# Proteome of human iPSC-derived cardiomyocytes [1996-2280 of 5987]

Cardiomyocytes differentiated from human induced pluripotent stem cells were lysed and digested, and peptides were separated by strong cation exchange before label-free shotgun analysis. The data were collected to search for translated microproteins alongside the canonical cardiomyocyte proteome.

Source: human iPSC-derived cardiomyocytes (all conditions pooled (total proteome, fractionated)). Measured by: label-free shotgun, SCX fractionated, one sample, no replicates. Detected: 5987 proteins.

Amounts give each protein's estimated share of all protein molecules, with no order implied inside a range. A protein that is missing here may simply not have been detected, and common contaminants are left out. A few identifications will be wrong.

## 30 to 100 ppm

| gene name | protein name |
| --- | --- |
| AAMDC | Mth938 domain-containing protein |
| ABI1 | Abl interactor 1 |
| ACIN1 | Apoptotic chromatin condensation inducer in the nucleus |
| ACO1 | Cytoplasmic aconitate hydratase |
| ACSF3 | Malonate--CoA ligase ACSF3, mitochondrial |
| ACSS2 | Acetyl-coenzyme A synthetase, cytoplasmic |
| ACTR10 | Actin-related protein 10 |
| ADAMTS12 | A disintegrin and metalloproteinase with thrombospondin motifs 12 |
| ADCY5 | Adenylate cyclase type 5 |
| ADD2 | Beta-adducin |
| ADRM1 | Proteasomal ubiquitin receptor ADRM1 |
| ANK2 | Ankyrin-2 |
| AP1B1 | AP-1 complex subunit beta-1 |
| ARG2 | Arginase-2, mitochondrial |
| ARMCX1 | Armadillo repeat-containing X-linked protein 1 |
| ARMT1 | Damage-control phosphatase ARMT1 |
| ARPP19 | cAMP-regulated phosphoprotein 19 |
| ARSA | Arylsulfatase A |
| ARSB | Arylsulfatase B |
| ATP6AP2 | Renin receptor |
| ATP6V0A1 | V-type proton ATPase 116 kDa subunit a 1 |
| B9D1 | B9 domain containing 1 |
| BCS1L | Mitochondrial chaperone BCS1 |
| BDH2 | Dehydrogenase/reductase SDR family member 6 |
| BLOC1S5 | Biogenesis of lysosome-related organelles complex 1 subunit 5 |
| C12orf57 | Protein C10 |
| C19orf25 | UPF0449 protein C19orf25 |
| CACNA2D1 | Voltage-dependent calcium channel subunit alpha-2/delta-1 |
| CAND2 | Cullin-associated NEDD8-dissociated protein 2 |
| CASP3 | Caspase-3 |
| CAVIN4 | Caveolae-associated protein 4 |
| CCDC124 | Coiled-coil domain-containing protein 124 |
| CCDC90B | Coiled-coil domain-containing protein 90B, mitochondrial |
| CCIN | Calicin |
| CD44 | CD44 antigen |
| CD47 | Leukocyte surface antigen CD47 |
| CDK5RAP3 | CDK5 regulatory subunit-associated protein 3 |
| CERS4 | Ceramide synthase 4 |
| CHMP1A | Charged multivesicular body protein 1a |
| CKAP5 | Cytoskeleton-associated protein 5 |
| CLGN | Calmegin |
| CLINT1 | Clathrin interactor 1 |
| CNOT2 | CCR4-NOT transcription complex subunit 2 |
| COA4 | Cytochrome c oxidase assembly factor 4 homolog, mitochondrial |
| COL1A2 | Collagen alpha-2(I) chain |
| COL4A1 | Collagen alpha-1(IV) chain |
| COL6A1 | Collagen alpha-1(VI) chain |
| COLGALT1 | Procollagen galactosyltransferase 1 |
| COMMD5 | COMM domain-containing protein 5 |
| COMMD8 | COMM domain-containing protein 8 |
| COMMD9 | COMM domain-containing protein 9 |
| CPNE5 | Copine-5 |
| CPPED1 | Serine/threonine-protein phosphatase CPPED1 |
| CPSF7 | Cleavage and polyadenylation specificity factor subunit 7 |
| CROCC | Rootletin |
| CSRP1 | Cysteine and glycine-rich protein 1 |
| CTNNBL1 | Beta-catenin-like protein 1 |
| CUL5 | Cullin-5 |
| CYRIB | CYFIP-related Rac1 interactor B |
| DAAM1 | Disheveled-associated activator of morphogenesis 1 |
| DAPK3 | Death-associated protein kinase 3 |
| DCAKD | Dephospho-CoA kinase domain-containing protein |
| DCTN4 | Dynactin subunit 4 |
| DDX21 | Nucleolar RNA helicase 2 |
| DDX23 | Probable ATP-dependent RNA helicase DDX23 |
| DERL1 | Derlin-1 |
| DERL2 | Derlin-2 |
| DHCR24 | Delta(24)-sterol reductase |
| DMAC2L | ATP synthase subunit s, mitochondrial |
| DNAJB4 | DnaJ homolog subfamily B member 4 |
| DNAJC10 | DnaJ homolog subfamily C member 10 |
| DNPEP | Aspartyl aminopeptidase |
| DPF3 | Zinc finger protein DPF3 |
| DPM1 | Dolichol-phosphate mannosyltransferase subunit 1 |
| DRAP1 | Dr1-associated corepressor |
| DRG1 | Developmentally-regulated GTP-binding protein 1 |
| EBNA1BP2 | Probable rRNA-processing protein EBP2 |
| EFHD2 | EF-hand domain-containing protein D2 |
| EPM2AIP1 | EPM2A-interacting protein 1 |
| ERGIC3 | Endoplasmic reticulum-Golgi intermediate compartment protein 3 |
| ERMP1 | Endoplasmic reticulum metallopeptidase 1 |
| ETF1 | Eukaryotic peptide chain release factor subunit 1 |
| FAM3C | Protein FAM3C |
| FAM50A | Protein FAM50A |
| FARP1 | FERM, ARHGEF and pleckstrin domain-containing protein 1 |
| FBN2 | Fibrillin-2 |
| FDFT1 | Squalene synthase |
| FGL1 | Fibrinogen-like protein 1 |
| FHOD3 | FH1/FH2 domain-containing protein 3 |
| FIP1L1 | Pre-mRNA 3'-end-processing factor FIP1 |
| FMR1 | Fragile X messenger ribonucleoprotein 1 |
| FYTTD1 | UAP56-interacting factor |
| GATA3/GATA2 | Trans-acting T-cell-specific transcription factor GATA-3 |
| GCN1 | Stalled ribosome sensor GCN1 |
| GFM2 | Ribosome-releasing factor 2, mitochondrial |
| GID8 | Glucose-induced degradation protein 8 homolog |
| GLG1 | Golgi apparatus protein 1 |
| GOLIM4 | Golgi integral membrane protein 4 |
| GPC6 | Glypican-6 |
| GSTT1 | Glutathione S-transferase theta-1 |
| HAX1 | HCLS1-associated protein X-1 |
| HEXA | Beta-hexosaminidase subunit alpha |
| HEXB | Beta-hexosaminidase subunit beta |
| HGS | Hepatocyte growth factor-regulated tyrosine kinase substrate |
| HPRT1 | Hypoxanthine-guanine phosphoribosyltransferase |
| HTATSF1 | 17S U2 SnRNP complex component HTATSF1 |
| IDI1 | Isopentenyl-diphosphate Delta-isomerase 1 |
| IK | Protein Red |
| IL1RAP | Interleukin-1 receptor accessory protein |
| IST1 | IST1 homolog |
| ITGA7 | Integrin alpha-7 |
| ITPA | Inosine triphosphate pyrophosphatase |
| JAGN1 | Protein jagunal homolog 1 |
| KATNAL2 | Katanin p60 ATPase-containing subunit A-like 2 |
| KDM1A | Lysine-specific histone demethylase 1A |
| KPNA3 | Importin subunit alpha-4 |
| LACTB2 | Endoribonuclease LACTB2 |
| LARS2 | Leucine--tRNA ligase, mitochondrial |
| LBR | Delta(14)-sterol reductase LBR |
| LLPH | Protein LLP homolog |
| LNPEP | Leucyl-cystinyl aminopeptidase |
| LRRC49 | Leucine-rich repeat-containing protein 49 |
| MACF1 | Microtubule actin crosslinking factor 1 |
| MAP2K2 | Dual specificity mitogen-activated protein kinase kinase 2 |
| MAP3K20 | Mitogen-activated protein kinase kinase kinase 20 |
| MAT2B | Methionine adenosyltransferase 2 subunit beta |
| MCAM | Cell surface glycoprotein MUC18 |
| MCEE | Methylmalonyl-CoA epimerase, mitochondrial |
| MMP15 | Matrix metalloproteinase-15 |
| MPHOSPH9 | M-phase phosphoprotein 9 |
| MPV17 | Mitochondrial inner membrane protein Mpv17 |
| MRE11 | Double-strand break repair protein MRE11 |
| MRPL34 | Large ribosomal subunit protein bL34m |
| MRPS11 | Small ribosomal subunit protein uS11m |
| MRPS24 | Small ribosomal subunit protein uS3m |
| MSH2 | DNA mismatch repair protein Msh2 |
| MTHFD1L | Monofunctional C1-tetrahydrofolate synthase, mitochondrial |
| MTHFS | 5-formyltetrahydrofolate cyclo-ligase |
| MYDGF | Myeloid-derived growth factor |
| MYH11 | Myosin-11 |
| NADK2 | NAD kinase 2, mitochondrial |
| NAMPT | Nicotinamide phosphoribosyltransferase |
| NAT14 | Probable N-acetyltransferase 14 |
| NCKAP1 | Nck-associated protein 1 |
| NCLN | BOS complex subunit NCLN |
| NDRG3 | Protein NDRG3 |
| NGFR | Tumor necrosis factor receptor superfamily member 16 |
| NID1 | Nidogen-1 |
| NIPSNAP3B | Protein NipSnap homolog 3B |
| NIT2 | Omega-amidase NIT2 |
| NKX3-2 | Homeobox protein Nkx-3.2 |
| NME4 | Nucleoside diphosphate kinase, mitochondrial |
| NOL9 | Polynucleotide 5'-hydroxyl-kinase NOL9 |
| NPM3 | Nucleoplasmin-3 |
| NRAS | GTPase NRas |
| NT5C2 | Cytosolic purine 5'-nucleotidase |
| NUDT16L1 | Tudor-interacting repair regulator protein |
| NUDT9 | ADP-ribose pyrophosphatase, mitochondrial |
| NUP35 | Nucleoporin NUP35 |
| NUP43 | Nucleoporin Nup43 |
| NXN | Nucleoredoxin |
| OVCA2 | Esterase OVCA2 |
| PACS1 | Phosphofurin acidic cluster sorting protein 1 |
| PBDC1 | Protein PBDC1 |
| PDS5B | Sister chromatid cohesion protein PDS5 homolog B |
| PEX14 | Peroxisomal membrane protein PEX14 |
| PFAS | Phosphoribosylformylglycinamidine synthase |
| PICALM | Phosphatidylinositol-binding clathrin assembly protein |
| PITPNA | Phosphatidylinositol transfer protein alpha isoform |
| PLA2G6 | 85/88 kDa calcium-independent phospholipase A2 |
| PLAA | Phospholipase A-2-activating protein |
| PLGRKT | Plasminogen receptor (KT) |
| PLOD1 | Procollagen-lysine,2-oxoglutarate 5-dioxygenase 1 |
| PMVK | Phosphomevalonate kinase |
| PNPT1 | Polyribonucleotide nucleotidyltransferase 1, mitochondrial |
| POLR2E | DNA-directed RNA polymerases I, II, and III subunit RPABC1 |
| POLR2H | DNA-directed RNA polymerases I, II, and III subunit RPABC3 |
| POLR2J3/POLR2J2/POLR2J | DNA-directed RNA polymerase II subunit RPB11-b2 |
| PPIE | Peptidyl-prolyl cis-trans isomerase E |
| PPIL4 | Peptidyl-prolyl cis-trans isomerase-like 4 |
| PPOX | Protoporphyrinogen oxidase |
| PPP1CC | Serine/threonine-protein phosphatase PP1-gamma catalytic subunit |
| PPP1R8 | Nuclear inhibitor of protein phosphatase 1 |
| PPP2R5D | Serine/threonine-protein phosphatase 2A 56 kDa regulatory subunit delta isoform |
| PPP5C | Serine/threonine-protein phosphatase 5 |
| PPTC7 | Protein phosphatase PTC7 homolog |
| PQBP1 | Polyglutamine-binding protein 1 |
| PREB | Guanine nucleotide-exchange factor SEC12 |
| PRKAA1 | 5'-AMP-activated protein kinase catalytic subunit alpha-1 |
| PRKAB1 | 5'-AMP-activated protein kinase subunit beta-1 |
| PRPF4 | U4/U6 small nuclear ribonucleoprotein Prp4 |
| PRPF6 | Pre-mRNA-processing factor 6 |
| PSMD5 | 26S proteasome non-ATPase regulatory subunit 5 |
| PTGFRN | Prostaglandin F2 receptor negative regulator |
| PURB | Transcriptional regulator protein Pur-beta |
| PYCR2 | Pyrroline-5-carboxylate reductase 2 |
| PYGL | Glycogen phosphorylase, liver form |
| RAB13 | Ras-related protein Rab-13 |
| RAB4A | Ras-related protein Rab-4A |
| RALB | Ras-related protein Ral-B |
| RBFOX2 | RNA binding protein fox-1 homolog 2 |
| RBM17 | Splicing factor 45 |
| RBM20 | RNA-binding protein 20 |
| RBSN | Rabenosyn-5 |
| RCN3 | Reticulocalbin-3 |
| RGN | Regucalcin |
| RMND1 | Required for meiotic nuclear division protein 1 homolog |
| RPL7L1 | Ribosomal protein uL30-like |
| RRBP1 | Ribosome-binding protein 1 |
| RRS1 | Ribosome biogenesis regulatory protein homolog |
| RTN4IP1 | NAD(P)H oxidoreductase RTN4IP1, mitochondrial |
| RWDD1 | RWD domain-containing protein 1 |
| SACM1L | Phosphatidylinositol-3-phosphatase SAC1 |
| SART1 | U4/U6.U5 tri-snRNP-associated protein 1 |
| SCRN1 | Secernin-1 |
| SDF4 | 45 kDa calcium-binding protein |
| SEC23IP | SEC23-interacting protein |
| SEC24C | Protein transport protein Sec24C |
| SEC61A2 | Protein transport protein Sec61 subunit alpha isoform 2 |
| SFN | 14-3-3 protein sigma |
| SFRP1 | Secreted frizzled-related protein 1 |
| SH3GLB2 | Endophilin-B2 |
| SLC27A6 | Long-chain fatty acid transport protein 6 |
| SLC2A4 | Solute carrier family 2, facilitated glucose transporter member 4 |
| SMAP | Small acidic protein |
| SMARCA5 | SWI/SNF-related matrix-associated actin-dependent regulator of chromatin subfamily A member 5 |
| SNRNP35 | U11/U12 small nuclear ribonucleoprotein 35 kDa protein |
| SNRNP40 | U5 small nuclear ribonucleoprotein 40 kDa protein |
| SNX12 | Sorting nexin-12 |
| SNX6 | Sorting nexin-6 |
| SON | Protein SON |
| SPAG7 | Sperm-associated antigen 7 |
| SPHKAP | A-kinase anchor protein SPHKAP |
| SPR | Sepiapterin reductase |
| SRP54 | Signal recognition particle subunit SRP54 |
| SRRM1 | Serine/arginine repetitive matrix protein 1 |
| SRRM2 | Serine/arginine repetitive matrix protein 2 |
| STBD1 | Starch-binding domain-containing protein 1 |
| STK26 | Serine/threonine-protein kinase 26 |
| STYXL2 | Serine/threonine/tyrosine-interacting-like protein 2 |
| TAMM41 | Phosphatidate cytidylyltransferase, mitochondrial |
| TCOF1 | Treacle protein |
| TECRL | Trans-2,3-enoyl-CoA reductase-like |
| TES | Testin |
| TGFB1I1 | Transforming growth factor beta-1-induced transcript 1 protein |
| TIMMDC1 | Complex I assembly factor TIMMDC1, mitochondrial |
| TM7SF2 | Delta(14)-sterol reductase TM7SF2 |
| TMEM168 | Transmembrane protein 168 |
| TMEM201 | Transmembrane protein 201 |
| TMEM245 | Transmembrane protein 245 |
| TMLHE | Trimethyllysine dioxygenase, mitochondrial |
| TMTC3 | Protein O-mannosyl-transferase TMTC3 |
| TMUB1 | Transmembrane and ubiquitin-like domain-containing protein 1 |
| TNFAIP8 | Tumor necrosis factor alpha-induced protein 8 |
| TOM1L2 | TOM1-like protein 2 |
| TOR1AIP1 | Torsin-1A-interacting protein 1 |
| TPP2 | Tripeptidyl-peptidase 2 |
| TRIM63 | E3 ubiquitin-protein ligase TRIM63 |
| TSSC4 | U5 small nuclear ribonucleoprotein TSSC4 |
| TXLNB | Beta-taxilin |
| U2SURP | U2 snRNP-associated SURP motif-containing protein |
| UBE2E3/UBE2E2 | Ubiquitin-conjugating enzyme E2 E3 |
| UBXN1 | UBX domain-containing protein 1 |
| UCHL5 | Ubiquitin carboxyl-terminal hydrolase isozyme L5 |
| UQCC6 | Ubiquinol-cytochrome c reductase complex assembly factor 6 |
| USP13 | Ubiquitin carboxyl-terminal hydrolase 13 |
| USP28 | Ubiquitin carboxyl-terminal hydrolase 28 |
| USP39 | Ubiquitin carboxyl-terminal hydrolase 39 |
| VASP | Vasodilator-stimulated phosphoprotein |
| XRN2 | 5'-3' exoribonuclease 2 |
| YIPF3 | Protein YIPF3 |
| YKT6 | Synaptobrevin homolog YKT6 |
| YTHDF3 | YTH domain-containing family protein 3 |
| ZFR | Zinc finger RNA-binding protein |
| ZNF100 | Zinc finger protein 100 |
| ZSCAN30 | Zinc finger and SCAN domain-containing protein 30 |

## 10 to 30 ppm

| gene | description |
| --- | --- |
| CIAO2B | Cytosolic iron-sulfur assembly component 2B |
| EHD3 | EH domain-containing protein 3 |
| GALNT2 | Polypeptide N-acetylgalactosaminyltransferase 2 |
| NCSTN | Nicastrin |
| PPP2R2A | Serine/threonine-protein phosphatase 2A 55 kDa regulatory subunit B alpha isoform |
| SEPTIN10 | Septin-10 |
| SRP68 | Signal recognition particle subunit SRP68 |
| TM9SF4 | Transmembrane 9 superfamily member 4 |
| UBQLN4 | Ubiquilin-4 |